== Homo sapiens ATP5A1 ATP synthase subunit alpha, mitochondrial ==

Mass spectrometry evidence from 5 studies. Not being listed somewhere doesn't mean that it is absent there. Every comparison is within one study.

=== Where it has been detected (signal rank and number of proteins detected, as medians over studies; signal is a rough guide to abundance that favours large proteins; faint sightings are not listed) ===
ReN-derived astrocytes — rank 21 of 2300 (1 study)
brain microvascular endothelial cells — rank 46 of 4400 (2 studies, 40 to 52)
prefrontal cortex — rank 600 of 8500 (1 study)

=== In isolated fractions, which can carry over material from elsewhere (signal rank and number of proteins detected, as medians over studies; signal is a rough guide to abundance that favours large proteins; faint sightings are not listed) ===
brain microvascular endothelial cells, extracellular vesicles — rank 57 of 2900 (1 study)

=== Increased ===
day 59 duct-like organoids vs day 13 pancreatic progenitors — pancreatic cells differentiated in vitro from human embryonic stem cell line HUES8 — 1.8-fold (n=3)